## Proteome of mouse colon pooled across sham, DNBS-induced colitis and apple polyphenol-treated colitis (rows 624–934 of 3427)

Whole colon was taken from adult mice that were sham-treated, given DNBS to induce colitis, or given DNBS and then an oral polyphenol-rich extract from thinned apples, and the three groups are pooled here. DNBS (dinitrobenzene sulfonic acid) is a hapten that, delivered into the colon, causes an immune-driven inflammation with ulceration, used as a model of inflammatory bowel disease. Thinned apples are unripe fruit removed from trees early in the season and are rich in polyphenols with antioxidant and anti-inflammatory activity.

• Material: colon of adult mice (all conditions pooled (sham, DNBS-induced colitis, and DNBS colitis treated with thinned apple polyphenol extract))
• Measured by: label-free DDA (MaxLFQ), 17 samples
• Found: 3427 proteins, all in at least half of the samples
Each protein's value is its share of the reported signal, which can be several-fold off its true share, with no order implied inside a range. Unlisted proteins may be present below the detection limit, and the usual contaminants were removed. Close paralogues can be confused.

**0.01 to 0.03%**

| symbol | description |
| --- | --- |
| Aars1 | Alanine--tRNA ligase, cytoplasmic |
| Abat | 4-aminobutyrate aminotransferase, mitochondrial |
| Abce1 | ATP-binding cassette sub-family E member 1 |
| Abhd14b | Putative protein-lysine deacylase ABHD14B |
| Acaa1a/Acaa1b | 3-ketoacyl-CoA thiolase A, peroxisomal |
| Acadm | Medium-chain specific acyl-CoA dehydrogenase, mitochondrial |
| Acat2 | Acetyl-CoA acetyltransferase, cytosolic |
| Adh5 | Alcohol dehydrogenase class-3 |
| Adk | Adenosine kinase |
| Akr1b8 | Aldose reductase-related protein 2 |
| Akr1c14 | 3-alpha-hydroxysteroid dehydrogenase type 1 |
| Aldh18a1 | Delta-1-pyrroline-5-carboxylate synthase |
| Aldh1l1 | Cytosolic 10-formyltetrahydrofolate dehydrogenase |
| Aldh9a1 | 4-trimethylaminobutyraldehyde dehydrogenase |
| Aldob | Fructose-bisphosphate aldolase B |
| Anp32a | Acidic leucine-rich nuclear phosphoprotein 32 family member A |
| Anp32b | Acidic leucine-rich nuclear phosphoprotein 32 family member B |
| Anxa7 | Annexin A7 |
| Ap1g1 | AP-1 complex subunit gamma-1 |
| Ap2b1 | AP-2 complex subunit beta |
| Ap2m1 | AP-2 complex subunit mu |
| Apeh | Acylamino-acid-releasing enzyme |
| Apoa1 | Apolipoprotein A-I |
| Arf4 | ADP-ribosylation factor 4 |
| Arhgdib | Rho GDP-dissociation inhibitor 2 |
| Arl1 | ADP-ribosylation factor-like protein 1 |
| Arpc3 | Actin-related protein 2/3 complex subunit 3 |
| Ass1 | Argininosuccinate synthase |
| Atl3 | Atlastin-3 |
| Atp2b4 | Calcium-transporting ATPase |
| Atp5mg | ATP synthase F(0) complex subunit g, mitochondrial |
| Atp6v1b2 | V-type proton ATPase subunit B, brain isoform |
| B3gnt7 | UDP-GlcNAc:betaGal beta-1,3-N-acetylglucosaminyltransferase 7 |
| Bcap31 | B-cell receptor-associated protein 31 |
| Bcat2 | Branched-chain-amino-acid aminotransferase, mitochondrial |
| Bsg | Basigin |
| Btf3 | Transcription factor BTF3 |
| Ca3 | Carbonic anhydrase 3 |
| Cad | Multifunctional protein CAD |
| Calu | Calumenin |
| Camk2d | Calcium/calmodulin-dependent protein kinase type II subunit delta |
| Capn2 | Calpain-2 catalytic subunit |
| Capns1 | Calpain small subunit 1 |
| Cat | Catalase |
| Cbs | Cystathionine beta-synthase |
| Cbx3 | Chromobox protein homolog 3 |
| Ces1d | Carboxylesterase 1D |
| Cfh | Complement factor H |
| Cfl2 | Cofilin-2 |
| Chil3 | Chitinase-like protein 3 |
| Clic4 | Chloride intracellular channel protein 4 |
| Cmas | N-acylneuraminate cytidylyltransferase |
| Col18a1 | Collagen alpha-1(XVIII) chain |
| Col1a1 | Collagen alpha-1(I) chain |
| Col6a5 | Collagen alpha-5(VI) chain |
| Cope | Coatomer subunit epsilon |
| Cpt2 | Carnitine O-palmitoyltransferase 2, mitochondrial |
| Crip1 | Cysteine-rich protein 1 |
| Crip2 | Cysteine-rich protein 2 |
| Cstb | Cystatin-B |
| Ctsb | Cathepsin B |
| Ctsd | Cathepsin D |
| Cyfip1 | Cytoplasmic FMR1-interacting protein 1 |
| Dctn1 | Dynactin subunit 1 |
| Ddb1 | DNA damage-binding protein 1 |
| Ddx1 | ATP-dependent RNA helicase DDX1 |
| Ddx21 | Nucleolar RNA helicase 2 |
| Decr1 | 2,4-dienoyl-CoA reductase [(3E)-enoyl-CoA-producing], mitochondrial |
| Dhx15 | ATP-dependent RNA helicase DHX15 |
| Dlat | Dihydrolipoyllysine-residue acetyltransferase component of pyruvate dehydrogenase complex, mitochondrial |
| Dlst | Dihydrolipoyllysine-residue succinyltransferase component of 2-oxoglutarate dehydrogenase complex, mitochondrial |
| Dmbt1 | Scavenger receptor cysteine-rich domain-containing protein DMBT1 |
| Dnaja2 | DnaJ homolog subfamily A member 2 |
| Dnajb11 | DnaJ homolog subfamily B member 11 |
| Dnajc3 | DnaJ homolog subfamily C member 3 |
| Dnm1l | Dynamin-1-like protein |
| Dnm2 | Dynamin-2 |
| Ear6 | Ear6 protein |
| Eftud2 | 116 kDa U5 small nuclear ribonucleoprotein component |
| Ehd1 | EH domain-containing protein 1 |
| Eif2s1 | Eukaryotic translation initiation factor 2 subunit 1 |
| Eif3d | Eukaryotic translation initiation factor 3 subunit D |
| Eif3e | Eukaryotic translation initiation factor 3 subunit E |
| Eif3h | Eukaryotic translation initiation factor 3 subunit H |
| Eif3i | Eukaryotic translation initiation factor 3 subunit I |
| Eif4a3 | Eukaryotic initiation factor 4A-III |
| Eif4g1 | Eukaryotic translation initiation factor 4 gamma 1 |
| Elavl1 | ELAV-like protein 1 |
| Ephx1 | Epoxide hydrolase 1 |
| Ergic1 | Endoplasmic reticulum-Golgi intermediate compartment protein 1 |
| Erp44 | Endoplasmic reticulum resident protein 44 |
| F13a1 | Coagulation factor XIII A chain |
| FAM120A | Constitutive coactivator of PPAR-gamma-like protein 1 |
| Fbl | rRNA 2'-O-methyltransferase fibrillarin |
| Fbln1 | Fibulin-1 |
| Fdps | Farnesyl pyrophosphate synthase |
| Fkbp2 | Peptidyl-prolyl cis-trans isomerase FKBP2 |
| Fkbp4 | Peptidyl-prolyl cis-trans isomerase FKBP4 |
| G3bp1 | Ras GTPase-activating protein-binding protein 1 |
| Gars1 | Glycine--tRNA ligase |
| Gart | Trifunctional purine biosynthetic protein adenosine-3 |
| Gc | Vitamin D-binding protein |
| Gcn1 | Stalled ribosome sensor GCN1 |
| Gda | Guanine deaminase |
| Gdi1 | Rab GDP dissociation inhibitor alpha |
| Glod4 | Glyoxalase domain-containing protein 4 |
| Gm20441 | glutathione transferase |
| Gmppb | Mannose-1-phosphate guanylyltransferase catalytic subunit beta |
| Golm1 | Golgi membrane protein 1 |
| Gpa33 | Cell surface A33 antigen |
| Gpd2 | Glycerol-3-phosphate dehydrogenase, mitochondrial |
| Gpx1 | Glutathione peroxidase 1 |
| Gpx2 | Glutathione peroxidase |
| Gspt1 | Eukaryotic peptide chain release factor GTP-binding subunit ERF3A |
| Gstm5 | Glutathione S-transferase Mu 5 |
| Hk2 | Hexokinase-2 |
| Hnrnpc | Heterogeneous nuclear ribonucleoproteins C1/C2 |
| Hnrnpul2 | Heterogeneous nuclear ribonucleoprotein U-like protein 2 |
| Hsd17b12 | Very-long-chain 3-oxoacyl-CoA reductase |
| Hsph1 | Heat shock protein 105 kDa |
| Iars1 | Isoleucine--tRNA ligase, cytoplasmic |
| Ighg2b | Immunoglobulin heavy constant gamma 2B |
| Itga1 | Integrin alpha-1 |
| Itga5 | Integrin alpha-5 |
| Itga6 | Integrin alpha-6 |
| Itgb4 | Integrin beta-4 |
| Itih4 | Inter alpha-trypsin inhibitor, heavy chain 4 |
| Kank2 | KN motif and ankyrin repeat domain-containing protein 2 |
| Kars1 | Lysine--tRNA ligase |
| Khsrp | Far upstream element-binding protein 2 |
| Lama1 | Laminin subunit alpha-1 |
| Lama4 | Laminin subunit alpha-4 |
| Lama5 | Laminin subunit alpha-5 |
| Ldhb | L-lactate dehydrogenase B chain |
| Letm1 | Mitochondrial proton/calcium exchanger protein |
| Lima1 | LIM domain and actin-binding protein 1 |
| Lims1 | LIM and senescent cell antigen-like-containing domain protein |
| Lman2 | Vesicular integral-membrane protein VIP36 |
| Lmnb2 | Lamin-B2 |
| Lmod1 | Leiomodin-1 |
| Lonp1 | Lon protease homolog, mitochondrial |
| Lpo | Lactoperoxidase |
| Lrp1 | Prolow-density lipoprotein receptor-related protein 1 |
| Lypla1 | Acyl-protein thioesterase 1 |
| Map2k1 | Dual specificity mitogen-activated protein kinase kinase 1 |
| Map4 | Microtubule-associated protein 4 |
| Mapk1 | Mitogen-activated protein kinase 1 |
| Mapre1 | Microtubule-associated protein RP/EB family member 1 |
| Matr3 | Matrin-3 |
| Mecr | Enoyl-[acyl-carrier-protein] reductase, mitochondrial |
| Mfap4 | Microfibril-associated glycoprotein 4 |
| Mgst3 | Glutathione S-transferase 3, mitochondrial |
| Mlec | Malectin |
| Mogs | Mannosyl-oligosaccharide glucosidase |
| Mpst | 3-mercaptopyruvate sulfurtransferase |
| Mtch2 | Mitochondrial carrier homolog 2 |
| Mug1 | Murinoglobulin-1 |
| Mybbp1a | Myb-binding protein 1A |
| Myo7b | Unconventional myosin-VIIb |
| Naca | Nascent polypeptide-associated complex subunit alpha |
| Ndrg1 | Protein NDRG1 |
| Ndufa10 | NADH dehydrogenase [ubiquinone] 1 alpha subcomplex subunit 10, mitochondrial |
| Ndufa13 | NADH dehydrogenase [ubiquinone] 1 alpha subcomplex subunit 13 |
| Ndufa4 | Cytochrome c oxidase subunit NDUFA4 |
| Ndufa8 | NADH dehydrogenase [ubiquinone] 1 alpha subcomplex subunit 8 |
| Ndufs3 | NADH dehydrogenase [ubiquinone] iron-sulfur protein 3, mitochondrial |
| Nedd4 | E3 ubiquitin-protein ligase NEDD4 |
| Niban1 | Protein Niban 1 |
| Nid2 | Nidogen-2 |
| Nmes1 | Normal mucosa of esophagus-specific gene 1 protein |
| Nnt | NAD(P) transhydrogenase, mitochondrial |
| Npepps | Puromycin-sensitive aminopeptidase |
| Nsf | Vesicle-fusing ATPase |
| Ociad2 | OCIA domain-containing protein 2 |
| Ola1 | Obg-like ATPase 1 |
| Pafah1b1 | Platelet-activating factor acetylhydrolase IB subunit beta |
| Pcbp2 | Poly(rC)-binding protein 2 |
| Pcca | Propionyl-CoA carboxylase alpha chain, mitochondrial |
| Pccb | Propionyl-CoA carboxylase beta chain, mitochondrial |
| Pck2 | Phosphoenolpyruvate carboxykinase [GTP], mitochondrial |
| Pcna | Proliferating cell nuclear antigen |
| Pdlim4 | PDZ and LIM domain protein 4 |
| Pfkl | ATP-dependent 6-phosphofructokinase, liver type |
| Pgls | 6-phosphogluconolactonase |
| Pgm2 | Phosphopentomutase |
| Pgm3 | Phosphoacetylglucosamine mutase |
| Phgdh | D-3-phosphoglycerate dehydrogenase |
| Pla2g2a | Phospholipase A2, membrane associated |
| Plg | Plasminogen |
| Por | NADPH--cytochrome P450 reductase |
| Prep | Prolyl endopeptidase |
| Prkar2a | cAMP-dependent protein kinase type II-alpha regulatory subunit |
| Prpf19 | Pre-mRNA-processing factor 19 |
| Psma2 | Proteasome subunit alpha type-2 |
| Psma3 | Proteasome subunit alpha type-3 |
| Psma4 | Proteasome subunit alpha type-4 |
| Psma5 | Proteasome subunit alpha type-5 |
| Psmb2 | Proteasome subunit beta type-2 |
| Psmb3 | Proteasome subunit beta type-3 |
| Psmb4 | Proteasome subunit beta type-4 |
| Psmb5 | Proteasome subunit beta type-5 |
| Psmb6 | Proteasome subunit beta type-6 |
| Psmc1 | 26S proteasome regulatory subunit 4 |
| Psmc2 | 26S proteasome regulatory subunit 7 |
| Psmc3 | 26S proteasome regulatory subunit 6A |
| Psmc4 | 26S proteasome regulatory subunit 6B |
| Psmc5 | 26S proteasome regulatory subunit 8 |
| Psmc6 | 26S proteasome regulatory subunit 10B |
| Psmd12 | 26S proteasome non-ATPase regulatory subunit 12 |
| Psmd3 | 26S proteasome non-ATPase regulatory subunit 3 |
| Psmd6 | 26S proteasome non-ATPase regulatory subunit 6 |
| Psme1 | Proteasome activator complex subunit 1 |
| Psme2 | Proteasome activator complex subunit 2 |
| Ptges3 | Prostaglandin E synthase 3 |
| Ptgr1 | Prostaglandin reductase 1 |
| Pycard | Apoptosis-associated speck-like protein containing a CARD |
| Rab10 | Ras-related protein Rab-10 |
| Rab1b | Ras-related protein Rab-1B |
| Rab5c | Ras-related protein Rab-5C |
| Ranbp1 | Ran-specific GTPase-activating protein |
| Rbbp7 | Histone-binding protein RBBP7 |
| Rbm3 | RNA-binding protein 3 |
| Rcc2 | Protein RCC2 |
| Reg4 | Regenerating islet-derived protein 4 |
| Rpl34 | Large ribosomal subunit protein eL34 |
| Rpl35a | Large ribosomal subunit protein eL33 |
| Rpl37a | Large ribosomal subunit protein eL43 |
| Rplp2 | Large ribosomal subunit protein P2 |
| Rps10 | Small ribosomal subunit protein eS10 |
| Rps26 | Small ribosomal subunit protein eS26 |
| Rps27 | Small ribosomal subunit protein eS27 |
| Rps29 | Small ribosomal subunit protein uS14 |
| Rps6ka1 | Ribosomal protein S6 kinase alpha-1 |
| Rras | Ras-related protein R-Ras |
| Rtn4 | Reticulon-4 |
| S100a10 | Protein S100-A10 |
| S100a11 | Protein S100-A11 |
| S100a9 | Protein S100-A9 |
| Sacm1l | Phosphatidylinositol-3-phosphatase SAC1 |
| Sar1a | Small COPII coat GTPase SAR1A |
| Sars1 | Serine--tRNA ligase, cytoplasmic |
| Scp2 | Sterol carrier protein 2 |
| Sec13 | Protein SEC13 homolog |
| Sec23a | Protein transport protein Sec23A |
| Sec24d | SEC24 homolog D, COPII coat complex component |
| Sec61a1 | Protein transport protein Sec61 subunit alpha isoform 1 |
| Sec61b | Protein transport protein Sec61 subunit beta |
| Septin11 | Septin-11 |
| Septin2 | Septin-2 |
| Septin9 | Septin-9 |
| Serpinb5 | Serpin B5 |
| Set | Protein SET |
| Sf3b1 | Splicing factor 3B subunit 1 |
| Sf3b3 | Splicing factor 3B subunit 3 |
| Sfxn1 | Sideroflexin-1 |
| Shmt1 | Serine hydroxymethyltransferase, cytosolic |
| Slc12a2 | Solute carrier family 12 member 2 |
| Slc25a1 | Tricarboxylate transport protein, mitochondrial |
| Slc25a10 | Mitochondrial dicarboxylate carrier |
| Slc25a11 | Mitochondrial 2-oxoglutarate/malate carrier protein |
| Slc25a24 | Mitochondrial adenyl nucleotide antiporter SLC25A24 |
| Slmap | Sarcolemmal membrane-associated protein |
| Snrnp200 | U5 small nuclear ribonucleoprotein 200 kDa helicase |
| Snrpd1 | Small nuclear ribonucleoprotein Sm D1 |
| Snrpd3 | Small nuclear ribonucleoprotein Sm D3 |
| Sod2 | Superoxide dismutase [Mn], mitochondrial |
| Sorbs2 | Sorbin and SH3 domain-containing protein 2 |
| Spcs2 | Signal peptidase complex subunit 2 |
| Srsf1 | Serine/arginine-rich splicing factor 1 |
| Srsf3 | Serine/arginine-rich splicing factor 3 |
| Srsf7 | Serine/arginine-rich splicing factor 7 |
| Ssb | Lupus La protein homolog |
| Ssr4 | Translocon-associated protein subunit delta |
| St13 | Hsc70-interacting protein |
| St6galnac6 | Alpha-N-acetylgalactosaminide alpha-2,6-sialyltransferase 6 |
| Stard10 | START domain-containing protein 10 |
| Stat3 | Signal transducer and activator of transcription 3 |
| Sucla2 | Succinate--CoA ligase [ADP-forming] subunit beta, mitochondrial |
| Sult1a1 | Sulfotransferase |
| Surf4 | Surfeit locus protein 4 |
| Tardbp | TAR DNA-binding protein 43 |
| Tinagl1 | Tubulointerstitial nephritis antigen-like |
| Tm9sf3 | Transmembrane 9 superfamily member 3 |
| Tm9sf4 | Transmembrane 9 superfamily member 4 |
| Tmed9 | Transmembrane emp24 domain-containing protein 9 |
| Tnxb | Tenascin XB |
| Tpd52 | Tumor protein D52 |
| Tpm3-rs7 | Tropomyosin 3, related sequence 7 |
| Tppp3 | Tubulin polymerization-promoting protein family member 3 |
| Trap1 | Heat shock protein 75 kDa, mitochondrial |
| Trim28 | Transcription intermediary factor 1-beta |
| Tspan8 | Tetraspanin-8 |
| Tuba4a | Tubulin alpha-4A chain |
| Tubb6 | Tubulin beta-6 chain |
| Twf1 | Twinfilin-1 |
| Txnl1 | Thioredoxin-like protein 1 |
| Txnrd1 | Thioredoxin reductase 1, cytoplasmic |
| Ube2d3 | Ubiquitin-conjugating enzyme E2 D3 |
| Ube2l3 | Ubiquitin-conjugating enzyme E2 L3 |
| Ube2n | Ubiquitin-conjugating enzyme E2 N |
| Ube2v1 | Ubiquitin-conjugating enzyme E2 variant 1 |
| Ugt2b34 | UDP-glucuronosyltransferase |
| Upf1 | Regulator of nonsense transcripts 1 |
| Uqcrfs1 | Cytochrome b-c1 complex subunit Rieske, mitochondrial |
| Uso1 | General vesicular transport factor p115 |
| Vars1 | Valine--tRNA ligase |
| Vasp | Vasodilator-stimulated phosphoprotein |
| Vwa5a | von Willebrand factor A domain-containing protein 5A |
| Xdh | Xanthine dehydrogenase/oxidase |
| Xpo1 | Exportin-1 |
| Yars1 | Tyrosine--tRNA ligase, cytoplasmic |